# TG 20:3_40:5

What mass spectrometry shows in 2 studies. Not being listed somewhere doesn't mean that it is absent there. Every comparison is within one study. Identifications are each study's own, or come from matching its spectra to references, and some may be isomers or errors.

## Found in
* liver (Mus musculus): 1 study
* liver tumor (Mus musculus): 1 study

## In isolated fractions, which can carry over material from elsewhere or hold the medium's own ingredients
* SH-SY5Y cells, endolysosomes (Homo sapiens): 1 study

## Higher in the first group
* liver of adult male C57BL/6N mice | high fat diet vs control diet, both PBS injected | 13× (n=4)
* hepatocellular carcinoma tumor tissue of adult male C57BL/6N mice vs liver of adult male C57BL/6N mice | tumor vs adjacent liver, high fat diet with diethylnitrosamine | 4.6× (n=4)